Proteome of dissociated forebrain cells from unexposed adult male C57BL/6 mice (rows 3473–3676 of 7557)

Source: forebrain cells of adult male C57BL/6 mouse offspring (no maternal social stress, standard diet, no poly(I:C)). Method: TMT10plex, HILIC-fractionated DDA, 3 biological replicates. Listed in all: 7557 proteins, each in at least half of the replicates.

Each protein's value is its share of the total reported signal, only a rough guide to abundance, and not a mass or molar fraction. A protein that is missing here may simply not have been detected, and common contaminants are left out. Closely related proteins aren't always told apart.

Ufm1 [P61961]: 51 ppm; Cpm [Q80V42]: 51 ppm; Spock2 [Q9ER58]: 51 ppm; Fam210a [Q8BGY7]: 51 ppm; Sfr1 [Q8BP27]: 51 ppm; Entpd5 [Q9WUZ9]: 51 ppm; Cdk9 [Q99J95]: 51 ppm; Apba1 [B2RUJ5]: 51 ppm; Uqcr10 [Q8R1I1]: 51 ppm; Htra1 [Q9R118]: 51 ppm.
Acot2 [Q9QYR9]: 51 ppm; Nsdhl [Q9R1J0]: 51 ppm; Extl3 [Q9WVL6]: 51 ppm; Mlf2 [Q99KX1]: 51 ppm; Prps1 [Q9D7G0]: 51 ppm; Plscr3 [Q9JIZ9]: 51 ppm; F3 [P20352]: 51 ppm; Xrn1 [P97789]: 51 ppm; Lgi1 [Q9JIA1]: 51 ppm; Dtd1 [Q9DD18]: 51 ppm.
Pcdh1 [Q8CFX3]: 51 ppm; 5730455P16Rik [Q9CYI0]: 51 ppm; Cfap418 [Q3UJP5]: 51 ppm; Chd8 [Q09XV5]: 51 ppm; Shoc2 [O88520]: 51 ppm; Serhl [Q9EPB5]: 51 ppm; Atg2b [Q80XK6]: 51 ppm; Gbp5 [Q8CFB4]: 51 ppm; Stx6 [Q9JKK1]: 51 ppm; Pin1 [Q9QUR7]: 51 ppm.
Sult4a1 [P63046]: 51 ppm; Ahi1 [Q8K3E5]: 51 ppm; Armt1 [A6H630]: 51 ppm; Irf3 [P70671]: 51 ppm; Setd1a [E9PYH6]: 51 ppm; Ddrgk1 [Q80WW9]: 51 ppm; Naglu [O88325]: 51 ppm; Cuta [Q9CQ89]: 50 ppm; Pcbp3 [P57722]: 50 ppm; Kank4 [Q6P9J5]: 50 ppm.
Stxbp6 [Q8R3T5]: 50 ppm; Sil1 [Q9EPK6]: 50 ppm; Bpgm [P15327]: 50 ppm; Ncbp3 [Q8BZR9]: 50 ppm; Clcn3 [P51791]: 50 ppm; Samd9l [Q69Z37]: 50 ppm; Sar1b [Q9CQC9]: 50 ppm; Aifm3 [Q3TY86]: 50 ppm; Gtf2f2 [Q8R0A0]: 50 ppm; Rlbp1 [Q9Z275]: 50 ppm.
Cyp2j9 [Q924D1]: 50 ppm; Top3b [Q9Z321]: 50 ppm; Otud4 [B2RRE7]: 50 ppm; Ncam2 [O35136]: 50 ppm; Vars2 [Q3U2A8]: 50 ppm; Armc8 [Q9DBR3]: 50 ppm; Stk38l [Q7TSE6]: 50 ppm; Isoc2a [P85094]: 50 ppm; Pde10a [Q8CA95]: 50 ppm; Dhx16 [G3X8X0]: 50 ppm.
Ctc1 [Q5SUQ9]: 50 ppm; Lcmt1 [A2RTH5]: 50 ppm; Borcs5 [Q9D920]: 50 ppm; Ppat [Q8CIH9]: 50 ppm; Pycard [Q9EPB4]: 50 ppm; Pank4 [Q80YV4]: 50 ppm; Unc13a [Q4KUS2]: 50 ppm; Uckl1 [Q91YL3]: 50 ppm; Eed [Q921E6]: 50 ppm; Phyhd1 [Q9DB26]: 50 ppm.
Hmgb3 [O54879]: 50 ppm; Afap1l1 [Q8BZI0]: 50 ppm; L1cam [P11627]: 50 ppm; Dguok [Q9QX60]: 50 ppm; Amdhd2 [Q8JZV7]: 50 ppm; Tes [P47226]: 50 ppm; Ifit3 [Q64345]: 49 ppm; Heatr5b [Q8C547]: 49 ppm; Ctbs [Q8R242]: 49 ppm; Cfap20 [Q8BTU1]: 49 ppm.
Mvk [Q9R008]: 49 ppm; Rcor3 [Q6PGA0]: 49 ppm; Sting1 [Q3TBT3]: 49 ppm; Ift80 [Q8K057]: 49 ppm; Upf2 [A2AT37]: 49 ppm; Dctn3 [Q9Z0Y1]: 49 ppm; Irag1 [Q9WUX5]: 49 ppm; Med4 [Q9CQA5]: 49 ppm; Ppm1h [Q3UYC0]: 49 ppm; Man2a1 [P27046]: 49 ppm.
Hltf [Q6PCN7]: 49 ppm; Nrip2 [Q9JHR9]: 49 ppm; Znf800 [Q0VEE6]: 49 ppm; Wdr13 [Q91V09]: 49 ppm; C2cd2l [Q80X80]: 49 ppm; Dnaaf10 [Q8BGF3]: 49 ppm; Shank3 [Q4ACU6]: 49 ppm; Trim32 [Q8CH72]: 49 ppm; Pcid2 [Q8BFV2]: 49 ppm; Scin [Q60604]: 49 ppm.
Sh3bgrl2 [Q8BG73]: 49 ppm; Nudt16 [Q6P3D0]: 49 ppm; Tbxas1 [P36423]: 49 ppm; Zc3h7b [F8VPP8]: 49 ppm; Tmem209 [Q8BRG8]: 49 ppm; Chmp1a [Q921W0]: 49 ppm; Abcc1 [O35379]: 49 ppm; Sptlc1 [O35704]: 49 ppm; Ndufa13 [Q9ERS2]: 49 ppm; Nufip2 [Q5F2E7]: 49 ppm.
Armc10 [Q9D0L7]: 49 ppm; Ptpn12 [P35831]: 49 ppm; Mboat7 [Q8CHK3]: 49 ppm; Inpp4b [Q6P1Y8]: 49 ppm; Pml [Q60953]: 49 ppm; Otulinl [Q3TVP5]: 49 ppm; Lzic [Q8K3C3]: 49 ppm; Pten [O08586]: 49 ppm; Brix1 [Q9DCA5]: 49 ppm; Gng13 [Q9JMF3]: 49 ppm.
Pcmtd1 [P59913]: 48 ppm; Cnpy4 [Q8BQ47]: 48 ppm; Pdcd4 [Q61823]: 48 ppm; Ift22 [Q9DAI2]: 48 ppm; Ddt [O35215]: 48 ppm; Frg1 [P97376]: 48 ppm; Ncs1 [Q8BNY6]: 48 ppm; Maip1 [Q8BHE8]: 48 ppm; Tmem231 [Q3U284]: 48 ppm; Ggt5 [Q9Z2A9]: 48 ppm.
Syk [P48025]: 48 ppm; Ift56 [Q8BS45]: 48 ppm; Xpnpep3 [B7ZMP1]: 48 ppm; Sirpa [P97797]: 48 ppm; Dnaaf5 [B9EJR8]: 48 ppm; Apoa1 [Q00623]: 48 ppm; Arsa [P50428]: 48 ppm; Osbpl2 [Q8BX94]: 48 ppm; Pex19 [Q8VCI5]: 48 ppm; Tsfm [Q9CZR8]: 48 ppm.
Ndufab1 [Q9CR21]: 48 ppm; Rraga/Rragb [Q80X95]: 48 ppm; Trp53rka [Q5U452]: 48 ppm; Snrpb2 [Q9CQI7]: 48 ppm; Slc20a2 [Q80UP8]: 48 ppm; Rasgrf2 [P70392]: 48 ppm; Stx8 [O88983]: 48 ppm; Slc13a5 [Q67BT3]: 48 ppm; Papss2 [O88428]: 48 ppm; Gstt2 [Q61133]: 48 ppm.
Dip2c [B2RQ71]: 48 ppm; Ifih1 [Q8R5F7]: 48 ppm; Bptf [A2A654]: 48 ppm; Surf6 [P70279]: 48 ppm; Prex2 [Q3LAC4]: 48 ppm; Pqbp1 [Q91VJ5]: 48 ppm; Snph [Q80U23]: 47 ppm; Micu3 [Q9CTY5]: 47 ppm; Psmd10 [Q9Z2X2]: 47 ppm; Vti1b [O88384]: 47 ppm.
Zc3hav1 [Q3UPF5]: 47 ppm; Ehbp1 [Q69ZW3]: 47 ppm; Odad2 [B2RY50]: 47 ppm; Eloa [Q8CB77]: 47 ppm; Kalrn [A2CG49]: 47 ppm; Gmppa [Q922H4]: 47 ppm; Kcna2 [P63141]: 47 ppm; Svil [Q8K4L3]: 47 ppm; Mbnl2 [Q8C181]: 47 ppm; Gpaa1 [Q9WTK3]: 47 ppm.
Fsd1l [Q8BYN5]: 47 ppm; Lamtor1 [Q9CQ22]: 47 ppm; Gabarapl1 [Q8R3R8]: 47 ppm; Kras [P32883]: 47 ppm; Rab21 [P35282]: 47 ppm; Rnf214 [Q8BFU3]: 47 ppm; Atp6v0a2 [P15920]: 47 ppm; Arhgef6 [Q8K4I3]: 47 ppm; Ston2 [Q8BZ60]: 47 ppm; Nudt4 [Q8R2U6]: 47 ppm.
Cox7c [P17665]: 47 ppm; She [Q8BSD5]: 47 ppm; Ints8 [Q80V86]: 47 ppm; Unc119b [Q8C4B4]: 47 ppm; Get4 [Q9D1H7]: 47 ppm; Cnnm3 [Q32NY4]: 47 ppm; Tmem38b [Q9DAV9]: 47 ppm; Lsm6 [P62313]: 47 ppm; Iscu [Q9D7P6]: 47 ppm; Tmem35a [Q9D328]: 47 ppm.
Aacs [Q9D2R0]: 47 ppm; Map7 [O88735]: 47 ppm; Arrb2 [Q91YI4]: 47 ppm; Ier3ip1 [Q9CR20]: 47 ppm; Bbs9 [Q811G0]: 46 ppm; Cep170b [Q80U49]: 46 ppm; Mrps15 [Q9DC71]: 46 ppm; Tkfc [Q8VC30]: 46 ppm; Sco1 [Q5SUC9]: 46 ppm; Arid1b [E9Q4N7]: 46 ppm.
Lgals9 [O08573]: 46 ppm; Ppil2 [Q9D787]: 46 ppm; Srr [Q9QZX7]: 46 ppm; Stim2 [P83093]: 46 ppm.